Title: Protein abundance in human NCI-H929 multiple myeloma cells (1 to 315 of 8509)

NCI-H929 is a human multiple myeloma cell line derived from malignant plasma cells. The cells here carry an empty expression vector and served as controls for cells overexpressing KANSL2, a subunit of the KAT8-containing NSL histone acetyltransferase complex. Their whole-cell proteome was measured by isobaric-tag mass spectrometry.

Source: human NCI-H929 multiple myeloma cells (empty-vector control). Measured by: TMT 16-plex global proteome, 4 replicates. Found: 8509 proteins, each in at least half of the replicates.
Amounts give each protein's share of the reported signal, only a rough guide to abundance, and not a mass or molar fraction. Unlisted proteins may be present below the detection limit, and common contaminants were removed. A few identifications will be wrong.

NES (Nestin) [P48681]: 3300 ppm; AHNAK (Neuroblast differentiation-associated protein AHNAK) [Q09666]: 3000 ppm; PRKDC (DNA-dependent protein kinase catalytic subunit) [P78527]: 3000 ppm; HSPD1 (60 kDa heat shock protein, mitochondrial) [P10809]: 2900 ppm; VIM (Vimentin) [P08670]: 2900 ppm; MYH9 (Myosin-9) [P35579]: 2700 ppm; EEF2 (Elongation factor 2) [P13639]: 2600 ppm; ENO1 (Alpha-enolase) [P06733]: 2300 ppm; HSP90B1 (Endoplasmin) [P14625]: 2300 ppm; EEF1A1/EEF1A1P5 (Elongation factor 1-alpha 1) [P68104]: 2200 ppm; SPTAN1 (Spectrin alpha chain, non-erythrocytic 1) [Q13813]: 2200 ppm; RRBP1 (Ribosome-binding protein 1) [Q9P2E9]: 2000 ppm; PGK1 (Phosphoglycerate kinase 1) [P00558]: 2000 ppm; PARP1 (Poly [ADP-ribose] polymerase 1) [P09874]: 1900 ppm; MKI67 (Proliferation marker protein Ki-67) [P46013]: 1800 ppm; DYNC1H1 (Cytoplasmic dynein 1 heavy chain 1) [Q14204]: 1800 ppm; ATP5F1A (ATP synthase F(1) complex subunit alpha, mitochondrial) [P25705]: 1700 ppm; PKM (Pyruvate kinase) [A0A804F6T5]: 1700 ppm; CANX (Calnexin) [P27824]: 1700 ppm; HSP90AB1 (Heat shock protein HSP 90-beta) [P08238]: 1700 ppm; HSPA8 (Heat shock cognate 71 kDa protein) [P11142]: 1700 ppm.
H2BC21/H2BC11 (Histone H2B type 2-E) [Q16778]: 1700 ppm; DST (Dystonin) [Q03001]: 1600 ppm; SPTBN1 (Spectrin beta chain, non-erythrocytic 1) [Q01082]: 1600 ppm; RANBP2 (E3 SUMO-protein ligase RanBP2) [P49792]: 1600 ppm; TUBB4B (Tubulin beta-4B chain) [P68371]: 1600 ppm; NCL (Nucleolin) [P19338]: 1500 ppm; HSPA5 (Endoplasmic reticulum chaperone BiP) [P11021]: 1500 ppm; IDH2 (Isocitrate dehydrogenase [NADP], mitochondrial) [P48735]: 1500 ppm; PLEC (Plectin) [Q15149]: 1500 ppm; MTDH (Protein LYRIC) [Q86UE4]: 1500 ppm; HYOU1 (Hypoxia up-regulated protein 1) [Q9Y4L1]: 1500 ppm; TXNDC5 (Thioredoxin domain-containing protein 5) [Q8NBS9]: 1500 ppm; MAP1B (Microtubule-associated protein 1B) [P46821]: 1500 ppm; EPRS1 (Bifunctional glutamate/proline--tRNA ligase) [P07814]: 1400 ppm; GCN1 (Stalled ribosome sensor GCN1) [Q92616]: 1400 ppm; HSPA9 (Stress-70 protein, mitochondrial) [P38646]: 1400 ppm; HNRNPU (Heterogeneous nuclear ribonucleoprotein U) [Q00839]: 1400 ppm; ADAR (Double-stranded RNA-specific adenosine deaminase) [P55265]: 1400 ppm; UAP1 (UDP-N-acetylhexosamine pyrophosphorylase) [Q16222]: 1400 ppm; HSPA4 (Heat shock 70 kDa protein 4) [P34932]: 1400 ppm; TLN1 (Talin-1) [Q9Y490]: 1300 ppm.
LMNA (Prelamin-A/C) [P02545]: 1300 ppm; HNRNPM (Heterogeneous nuclear ribonucleoprotein M) [P52272]: 1300 ppm; CALR (Calreticulin) [P27797]: 1300 ppm; PDIA4 (Protein disulfide-isomerase) [A0A499FI48]: 1300 ppm; CLTC (Clathrin heavy chain 1) [Q00610]: 1200 ppm; UBA1 (Ubiquitin-like modifier-activating enzyme 1) [P22314]: 1200 ppm; LRPPRC (Leucine-rich PPR motif-containing protein, mitochondrial) [P42704]: 1200 ppm; TUBA1B (Tubulin alpha-1B chain) [P68363]: 1200 ppm; IGF2R (Cation-independent mannose-6-phosphate receptor) [P11717]: 1200 ppm; H4C1 (Histone H4) [P62805]: 1200 ppm; ACTN4 (Alpha-actinin-4) [O43707]: 1100 ppm; TPR (Nucleoprotein TPR) [P12270]: 1100 ppm; GOLGB1 (Golgin subfamily B member 1) [Q14789]: 1100 ppm; MACF1 (Microtubule actin crosslinking factor 1) [H3BQK9]: 1100 ppm; ILF3 (Interleukin enhancer-binding factor 3) [Q12906]: 1100 ppm; FLNA (Filamin-A) [P21333]: 1100 ppm; NUMA1 (Nuclear mitotic apparatus protein 1) [Q14980]: 1100 ppm; GARS1 (Glycine--tRNA ligase) [P41250]: 1100 ppm; GAPDH (Glyceraldehyde-3-phosphate dehydrogenase) [P04406]: 1100 ppm; TPI1 (Triosephosphate isomerase) [P60174]: 1100 ppm; PRPF8 (Pre-mRNA-processing-splicing factor 8) [Q6P2Q9]: 1000 ppm.
LMNB1 (Lamin-B1) [P20700]: 1000 ppm; SMC1A (Structural maintenance of chromosomes protein 1A) [Q14683]: 1000 ppm; VCP (Transitional endoplasmic reticulum ATPase) [P55072]: 1000 ppm; PFKP (ATP-dependent 6-phosphofructokinase, platelet type) [Q01813]: 1000 ppm; KTN1 (Kinectin) [Q86UP2]: 990 ppm; SF3B2 (Splicing factor 3B subunit 2) [Q13435]: 990 ppm; P4HB (Protein disulfide-isomerase) [P07237]: 990 ppm; ALDOA (Fructose-bisphosphate aldolase A) [P04075]: 980 ppm; ACTB (Actin, cytoplasmic 1) [P60709]: 980 ppm; XRCC6 (X-ray repair cross-complementing protein 6) [P12956]: 970 ppm; UGGT1 (UDP-glucose:glycoprotein glucosyltransferase 1) [Q9NYU2]: 950 ppm; EHD1 (EH domain-containing protein 1) [Q9H4M9]: 940 ppm; MTHFD1 (C-1-tetrahydrofolate synthase, cytoplasmic) [P11586]: 940 ppm; ALDH1L2 (Mitochondrial 10-formyltetrahydrofolate dehydrogenase) [Q3SY69]: 940 ppm; NPM1 (Nucleophosmin) [P06748]: 940 ppm; PTGES3 (Prostaglandin E synthase 3) [Q15185]: 930 ppm; MIA3 (Transport and Golgi organization protein 1 homolog) [Q5JRA6]: 930 ppm; SRP54 (Signal recognition particle subunit SRP54) [P61011]: 930 ppm; EIF4G1 (Eukaryotic translation initiation factor 4 gamma 1) [Q04637]: 930 ppm; NARS1 (Asparagine--tRNA ligase, cytoplasmic) [O43776]: 930 ppm; PDCD11 (Protein RRP5 homolog) [Q14690]: 930 ppm.
PRRC2C (Protein PRRC2C) [Q9Y520]: 920 ppm; TOP1 (DNA topoisomerase 1) [P11387]: 910 ppm; MDH2 (Malate dehydrogenase, mitochondrial) [P40926]: 890 ppm; TUFM (Elongation factor Tu, mitochondrial) [P49411]: 890 ppm; MYBBP1A (Myb-binding protein 1A) [Q9BQG0]: 890 ppm; COPB1 (Coatomer subunit beta) [P53618]: 890 ppm; HNRNPC (Heterogeneous nuclear ribonucleoproteins C1/C2) [P07910]: 890 ppm; RPN1 (Dolichyl-diphosphooligosaccharide--protein glycosyltransferase subunit 1) [P04843]: 890 ppm; LONP1 (Lon protease homolog, mitochondrial) [P36776]: 880 ppm; SMCHD1 (Structural maintenance of chromosomes flexible hinge domain-containing protein 1) [A6NHR9]: 870 ppm; IARS1 (Isoleucine--tRNA ligase, cytoplasmic) [P41252]: 860 ppm; TIMM44 (Mitochondrial import inner membrane translocase subunit TIM44) [O43615]: 860 ppm; HUWE1 (E3 ubiquitin-protein ligase HUWE1) [Q7Z6Z7]: 860 ppm; HMGB1/HMGB1P1 (High mobility group protein B1) [P09429]: 860 ppm; SND1 (Staphylococcal nuclease domain-containing protein 1) [Q7KZF4]: 860 ppm; COPA (Coatomer subunit alpha) [P53621]: 850 ppm; EIF3A (Eukaryotic translation initiation factor 3 subunit A) [Q14152]: 850 ppm; EFTUD2 (116 kDa U5 small nuclear ribonucleoprotein component) [Q15029]: 840 ppm; KHSRP (Far upstream element-binding protein 2) [Q92945]: 830 ppm; VARS1 (Valine--tRNA ligase) [P26640]: 820 ppm; SNRNP200 (U5 small nuclear ribonucleoprotein 200 kDa helicase) [O75643]: 810 ppm.
GSTP1 (Glutathione S-transferase P) [P09211]: 810 ppm; PSMA6 (Proteasome subunit alpha type-6) [P60900]: 800 ppm; SYNCRIP (Heterogeneous nuclear ribonucleoprotein Q) [O60506]: 800 ppm; VDAC2 (Non-selective voltage-gated ion channel VDAC2) [P45880]: 800 ppm; GFPT1 (Glutamine--fructose-6-phosphate aminotransferase [isomerizing] 1) [Q06210]: 800 ppm; KIF5B (Kinesin-1 heavy chain) [P33176]: 790 ppm; DDX18 (ATP-dependent RNA helicase DDX18) [Q9NVP1]: 790 ppm; TARS1 (Threonine--tRNA ligase 1, cytoplasmic) [P26639]: 790 ppm; RNF213 (E3 ubiquitin-protein ligase RNF213) [Q63HN8]: 790 ppm; UBR4 (E3 ubiquitin-protein ligase UBR4) [Q5T4S7]: 790 ppm; MAP4 (Microtubule-associated protein) [E7EVA0]: 780 ppm; SMC3 (Structural maintenance of chromosomes protein 3) [Q9UQE7]: 780 ppm; NONO (Non-POU domain-containing octamer-binding protein) [Q15233]: 780 ppm; HSPH1 (Heat shock protein 105 kDa) [Q92598]: 780 ppm; NANS (N-acetylneuraminate-9-phosphate synthase) [Q9NR45]: 780 ppm; CKAP5 (Cytoskeleton-associated protein 5) [Q14008]: 780 ppm; EIF4G2 (Eukaryotic translation initiation factor 4 gamma 2) [P78344]: 780 ppm; IFI16 (Gamma-interferon-inducible protein 16) [Q16666]: 780 ppm; ZNF217 (Zinc finger protein 217) [O75362]: 770 ppm; RAD50 (DNA repair protein RAD50) [Q92878]: 760 ppm; STIP1 (Stress-induced-phosphoprotein 1) [P31948]: 760 ppm.
HSD17B4 (Peroxisomal multifunctional enzyme type 2) [P51659]: 760 ppm; ATP5F1B (ATP synthase F(1) complex subunit beta, mitochondrial) [P06576]: 750 ppm; MSN (Moesin) [P26038]: 750 ppm; GLDC (Glycine dehydrogenase (decarboxylating), mitochondrial) [P23378]: 750 ppm; UBAP2L (Ubiquitin-associated protein 2-like) [Q14157]: 750 ppm; IRF4 (Interferon regulatory factor 4) [Q15306]: 740 ppm; HADHA (Trifunctional enzyme subunit alpha, mitochondrial) [P40939]: 740 ppm; EIF5B (Eukaryotic translation initiation factor 5B) [O60841]: 740 ppm; NSD2 (Histone-lysine N-methyltransferase NSD2) [O96028]: 730 ppm; CCT5 (T-complex protein 1 subunit epsilon) [P48643]: 730 ppm; VDAC1 (Non-selective voltage-gated ion channel VDAC1) [P21796]: 730 ppm; WARS1 (Tryptophan--tRNA ligase, cytoplasmic) [P23381]: 730 ppm; ME2 (NAD-dependent malic enzyme, mitochondrial) [P23368]: 730 ppm; FASN (Fatty acid synthase) [P49327]: 730 ppm; XRCC5 (X-ray repair cross-complementing protein 5) [P13010]: 730 ppm; ECPAS (Proteasome adapter and scaffold protein ECM29) [Q5VYK3]: 720 ppm; LDHA (L-lactate dehydrogenase A chain) [P00338]: 720 ppm; TRAP1 (Heat shock protein 75 kDa, mitochondrial) [Q12931]: 720 ppm; IGF2BP3 (Insulin-like growth factor 2 mRNA-binding protein 3) [O00425]: 720 ppm; RBMX (RNA-binding motif protein, X chromosome) [P38159]: 720 ppm; ATP2A2 (Sarcoplasmic/endoplasmic reticulum calcium ATPase 2) [P16615]: 710 ppm.
PDIA3 (Protein disulfide-isomerase A3) [P30101]: 710 ppm; NUP153 (Nuclear pore complex protein Nup153) [P49790]: 710 ppm; C4B (Complement C4-B) [P0C0L5]: 710 ppm; DDX1 (ATP-dependent RNA helicase DDX1) [Q92499]: 710 ppm; HNRNPUL2 (Heterogeneous nuclear ribonucleoprotein U-like protein 2) [Q1KMD3]: 710 ppm; MATR3 (Matrin-3) [A8MXP9]: 700 ppm; YWHAE (14-3-3 protein epsilon) [P62258]: 700 ppm; MARS1 (Methionine--tRNA ligase, cytoplasmic) [P56192]: 690 ppm; PRKCSH (Glucosidase 2 subunit beta) [P14314]: 690 ppm; USP7 (Ubiquitin carboxyl-terminal hydrolase 7) [Q93009]: 690 ppm; EDEM3 (ER degradation-enhancing alpha-mannosidase-like protein 3) [Q9BZQ6]: 680 ppm; SFPQ (Splicing factor, proline- and glutamine-rich) [P23246]: 680 ppm; IQGAP1 (Ras GTPase-activating-like protein IQGAP1) [P46940]: 680 ppm; SON (Protein SON) [P18583]: 680 ppm; PPIA (Peptidyl-prolyl cis-trans isomerase A) [P62937]: 680 ppm; CHD4 (Chromodomain-helicase-DNA-binding protein 4) [Q14839]: 680 ppm; PPIB (Peptidyl-prolyl cis-trans isomerase B) [P23284]: 670 ppm; STAT1 (Signal transducer and activator of transcription 1-alpha/beta) [P42224]: 670 ppm; STAU1 (Double-stranded RNA-binding protein Staufen homolog 1) [O95793]: 670 ppm; MZB1 (Marginal zone B- and B1-cell-specific protein) [Q8WU39]: 670 ppm; KPNB1 (Importin subunit beta-1) [Q14974]: 660 ppm.
TCOF1 (Treacle protein) [Q13428]: 660 ppm; BAZ1B (Tyrosine-protein kinase BAZ1B) [Q9UIG0]: 650 ppm; LARS1 (Leucine--tRNA ligase, cytoplasmic) [Q9P2J5]: 650 ppm; YARS1 (Tyrosine--tRNA ligase, cytoplasmic) [P54577]: 650 ppm; GDI2 (Rab GDP dissociation inhibitor beta) [P50395]: 640 ppm; ARHGAP30 (Rho GTPase-activating protein 30) [Q7Z6I6]: 640 ppm; CCT3 (T-complex protein 1 subunit gamma) [P49368]: 640 ppm; LGALS1 (Galectin-1) [P09382]: 640 ppm; SUPT16H (FACT complex subunit SPT16) [Q9Y5B9]: 640 ppm; ZNF512B (Zinc finger protein 512B) [Q96KM6]: 640 ppm; DDX17 (Probable ATP-dependent RNA helicase DDX17) [Q92841]: 640 ppm; SF3A1 (Splicing factor 3A subunit 1) [Q15459]: 640 ppm; TOP2B (DNA topoisomerase 2-beta) [Q02880]: 630 ppm; INPP5D (Phosphatidylinositol 3,4,5-trisphosphate 5-phosphatase 1) [Q92835]: 630 ppm; CSDE1 (Cold shock domain-containing protein E1) [O75534]: 630 ppm; ATIC (Bifunctional purine biosynthesis protein ATIC) [P31939]: 630 ppm; LAP3 (Cytosol aminopeptidase) [P28838]: 630 ppm; COPB2 (Coatomer subunit beta') [P35606]: 630 ppm; HCFC1 (Host cell factor 1) [P51610]: 630 ppm; GART (Trifunctional purine biosynthetic protein adenosine-3) [P22102]: 620 ppm; MDN1 (Midasin) [Q9NU22]: 620 ppm.
PGAM1 (Phosphoglycerate mutase 1) [P18669]: 620 ppm; NAMPT (Nicotinamide phosphoribosyltransferase) [P43490]: 620 ppm; MYH10 (Myosin-10) [P35580]: 620 ppm; KIAA1217 (Sickle tail protein homolog) [Q5T5P2]: 620 ppm; EIF3M (Eukaryotic translation initiation factor 3 subunit M) [Q7L2H7]: 620 ppm; AMPD1 (AMP deaminase 1) [P23109]: 620 ppm; SRRT (Serrate RNA effector molecule homolog) [Q9BXP5]: 620 ppm; EEA1 (Early endosome antigen 1) [Q15075]: 620 ppm; DDX21 (Nucleolar RNA helicase 2) [Q9NR30]: 620 ppm; DHX9 (ATP-dependent RNA helicase A) [Q08211]: 620 ppm; NOMO2 (BOS complex subunit NOMO2) [Q5JPE7]: 610 ppm; HADHB (Trifunctional enzyme subunit beta, mitochondrial) [P55084]: 610 ppm; NOP56 (Nucleolar protein 56) [O00567]: 610 ppm; TALDO1 (Transaldolase) [P37837]: 610 ppm; SYNE2 (Nesprin-2) [Q8WXH0]: 610 ppm; LMNB2 (Lamin-B2) [Q03252]: 610 ppm; TPP2 (Tripeptidyl-peptidase 2) [P29144]: 610 ppm; IARS2 (Isoleucine--tRNA ligase, mitochondrial) [Q9NSE4]: 610 ppm; HDLBP (Vigilin) [Q00341]: 610 ppm; SEC23B (Protein transport protein Sec23B) [Q15437]: 600 ppm; TAGLN2 (Transgelin-2) [P37802]: 600 ppm.
SLK (STE20-like serine/threonine-protein kinase) [Q9H2G2]: 600 ppm; CAD (Multifunctional protein CAD) [P27708]: 600 ppm; HNRNPA3 (Heterogeneous nuclear ribonucleoprotein A3) [P51991]: 590 ppm; DCTN1 (Dynactin subunit 1) [Q14203]: 590 ppm; PSMD11 (26S proteasome non-ATPase regulatory subunit 11) [O00231]: 590 ppm; DNAJC13 (DnaJ homolog subfamily C member 13) [O75165]: 590 ppm; RRP12 (RRP12-like protein) [Q5JTH9]: 590 ppm; YWHAZ (14-3-3 protein zeta/delta) [P63104]: 590 ppm; CDK6 (Cyclin-dependent kinase 6) [Q00534]: 580 ppm; CAND1 (Cullin-associated NEDD8-dissociated protein 1) [Q86VP6]: 580 ppm; HEATR1 (HEAT repeat-containing protein 1) [Q9H583]: 580 ppm; H2AX/H2AC1 (Histone H2AX) [P16104]: 580 ppm; HSP90AA1 (Heat shock protein HSP 90-alpha) [P07900]: 580 ppm; GOLGA3 (Golgin subfamily A member 3) [Q08378]: 580 ppm; PSPC1 (Paraspeckle component 1) [Q8WXF1]: 580 ppm; HNRNPD (Heterogeneous nuclear ribonucleoprotein D0) [Q14103]: 580 ppm; ACAT1 (Acetyl-CoA acetyltransferase, mitochondrial) [P24752]: 580 ppm; EIF2S2 (Eukaryotic translation initiation factor 2 subunit 2) [P20042]: 580 ppm; ACO2 (Aconitate hydratase, mitochondrial) [Q99798]: 580 ppm; MVP (Major vault protein) [Q14764]: 580 ppm; SSB (Lupus La protein) [P05455]: 580 ppm.
RAN (GTP-binding nuclear protein Ran) [P62826]: 580 ppm; HNRNPA2B1 (Heterogeneous nuclear ribonucleoproteins A2/B1) [P22626]: 580 ppm; HNRNPK (Heterogeneous nuclear ribonucleoprotein K) [P61978]: 580 ppm; CD48 (CD48 antigen) [P09326]: 580 ppm; MX1 (Interferon-induced GTP-binding protein Mx1) [P20591]: 570 ppm; SF3B1 (Splicing factor 3B subunit 1) [O75533]: 570 ppm; PDS5A (Sister chromatid cohesion protein PDS5 homolog A) [Q29RF7]: 570 ppm; RSL1D1 (Ribosomal L1 domain-containing protein 1) [O76021]: 570 ppm; OPA1 (Dynamin-like GTPase OPA1, mitochondrial) [O60313]: 570 ppm; TRIM28 (Transcription intermediary factor 1-beta) [Q13263]: 560 ppm; PRDX6 (Peroxiredoxin-6) [P30041]: 560 ppm; AIFM1 (Apoptosis-inducing factor 1, mitochondrial) [O95831]: 560 ppm; CCT8 (T-complex protein 1 subunit theta) [P50990]: 560 ppm; RPLP0/RPLP0P6 (Large ribosomal subunit protein uL10) [P05388]: 560 ppm; FAM120A (Constitutive coactivator of PPAR-gamma-like protein 1) [Q9NZB2]: 550 ppm; PSMC6 (26S proteasome regulatory subunit 10B) [P62333]: 550 ppm; AARS1 (Alanine--tRNA ligase, cytoplasmic) [P49588]: 550 ppm; IMMT (MICOS complex subunit MIC60) [Q16891]: 550 ppm; MDC1 (Mediator of DNA damage checkpoint protein 1) [Q14676]: 550 ppm; TMPO (Lamina-associated polypeptide 2, isoform alpha) [P42166]: 550 ppm; HDGF (Hepatoma-derived growth factor) [P51858]: 550 ppm.
CFL1 (Cofilin-1) [P23528]: 550 ppm; USP14 (Ubiquitin carboxyl-terminal hydrolase 14) [P54578]: 550 ppm; SMARCC1 (SWI/SNF complex subunit SMARCC1) [Q92922]: 550 ppm; TCP1 (T-complex protein 1 subunit alpha) [P17987]: 550 ppm; PA2G4 (Proliferation-associated protein 2G4) [Q9UQ80]: 550 ppm; PSMD2 (26S proteasome non-ATPase regulatory subunit 2) [Q13200]: 550 ppm; HNRNPH1 (Heterogeneous nuclear ribonucleoprotein H) [P31943]: 540 ppm; DIDO1 (Death-inducer obliterator 1) [Q9BTC0]: 540 ppm; PAGE5 (P antigen family member 5) [Q96GU1]: 540 ppm; UBTF (Nucleolar transcription factor 1) [P17480]: 540 ppm; MSH6 (DNA mismatch repair protein Msh6) [P52701]: 540 ppm; YLPM1 (YLP motif-containing protein 1) [P49750]: 540 ppm; NUP50 (Nuclear pore complex protein Nup50) [Q9UKX7]: 540 ppm; RPA1 (Replication protein A 70 kDa DNA-binding subunit) [P27694]: 540 ppm; POLR2A (DNA-directed RNA polymerase II subunit RPB1) [P24928]: 540 ppm; ATP1A1 (Sodium/potassium-transporting ATPase subunit alpha-1) [P05023]: 540 ppm; CNOT1 (CCR4-NOT transcription complex subunit 1) [A5YKK6]: 540 ppm; ZNF638 (Zinc finger protein 638) [Q14966]: 540 ppm; PCK2 (Phosphoenolpyruvate carboxykinase [GTP], mitochondrial) [Q16822]: 530 ppm; PCM1 (Pericentriolar material 1 protein) [Q15154]: 530 ppm; GALNT2 (Polypeptide N-acetylgalactosaminyltransferase 2) [Q10471]: 530 ppm.
GBF1 (Golgi-specific brefeldin A-resistance guanine nucleotide exchange factor 1) [Q92538]: 530 ppm; HNRNPAB (Heterogeneous nuclear ribonucleoprotein A/B) [Q99729]: 530 ppm; IQGAP2 (Ras GTPase-activating-like protein IQGAP2) [Q13576]: 530 ppm; ARHGEF2 (Rho guanine nucleotide exchange factor 2) [Q92974]: 530 ppm; DDB1 (DNA damage-binding protein 1) [Q16531]: 520 ppm; SUB1 (Activated RNA polymerase II transcriptional coactivator p15) [P53999]: 520 ppm; MPI (Mannose-6-phosphate isomerase) [P34949]: 520 ppm; TNPO1 (Transportin-1) [Q92973]: 520 ppm; ALDH18A1 (Delta-1-pyrroline-5-carboxylate synthase) [P54886]: 520 ppm; UBR5 (E3 ubiquitin-protein ligase UBR5) [O95071]: 520 ppm; FERMT3 (Fermitin family homolog 3) [Q86UX7]: 520 ppm; AP3D1 (AP-3 complex subunit delta-1) [O14617]: 520 ppm; PSMD1 (26S proteasome non-ATPase regulatory subunit 1) [Q99460]: 520 ppm; HNRNPL (Heterogeneous nuclear ribonucleoprotein L) [P14866]: 520 ppm; SAFB (Scaffold attachment factor B1) [Q15424]: 520 ppm; RPL4 (Large ribosomal subunit protein uL4) [P36578]: 520 ppm; LARP1 (La-related protein 1) [Q6PKG0]: 520 ppm; ACLY (ATP-citrate synthase) [P53396]: 520 ppm; BCAP31 (B-cell receptor-associated protein 31) [P51572]: 520 ppm; AHCY (Adenosylhomocysteinase) [P23526]: 520 ppm; FTSJ3 (pre-rRNA 2'-O-ribose RNA methyltransferase FTSJ3) [Q8IY81]: 520 ppm.
CDV3 (Protein CDV3 homolog) [Q9UKY7]: 510 ppm; FMNL1 (Formin-like protein 1) [O95466]: 510 ppm; MCM5 (DNA replication licensing factor MCM5) [P33992]: 510 ppm; LETM1 (Mitochondrial proton/calcium exchanger protein) [O95202]: 510 ppm; TFIP11 (Tuftelin-interacting protein 11) [Q9UBB9]: 510 ppm; FARSB (Phenylalanine--tRNA ligase beta subunit) [Q9NSD9]: 510 ppm; ARFGEF2 (Brefeldin A-inhibited guanine nucleotide-exchange protein 2) [Q9Y6D5]: 510 ppm; FKBP4 (Peptidyl-prolyl cis-trans isomerase FKBP4) [Q02790]: 510 ppm; GPI (Glucose-6-phosphate isomerase) [P06744]: 510 ppm; XRN1 (5'-3' exoribonuclease 1) [Q8IZH2]: 510 ppm; VPS13C (Intermembrane lipid transfer protein VPS13C) [Q709C8]: 510 ppm; DARS2 (Aspartate--tRNA ligase, mitochondrial) [Q6PI48]: 510 ppm; PRDX2 (Peroxiredoxin-2) [P32119]: 510 ppm; SERBP1 (SERPINE1 mRNA-binding protein 1) [Q8NC51]: 500 ppm; NUP214 (Nuclear pore complex protein Nup214) [P35658]: 500 ppm; DDX5 (Probable ATP-dependent RNA helicase DDX5) [P17844]: 500 ppm; TRRAP (Transformation/transcription domain-associated protein) [Q9Y4A5]: 500 ppm; ESYT1 (Extended synaptotagmin-1) [Q9BSJ8]: 500 ppm; FLNB (Filamin-B) [O75369]: 500 ppm; SRRM2 (Serine/arginine repetitive matrix protein 2) [Q9UQ35]: 500 ppm; CCAR2 (Cell cycle and apoptosis regulator protein 2) [Q8N163]: 500 ppm.

Nestin and vimentin rank at the very top, an unusual feature for a plasma-cell line. ER-resident folding proteins such as endoplasmin, BiP, TXNDC5 and PDIA4 are prominent, in keeping with heavy secretory activity.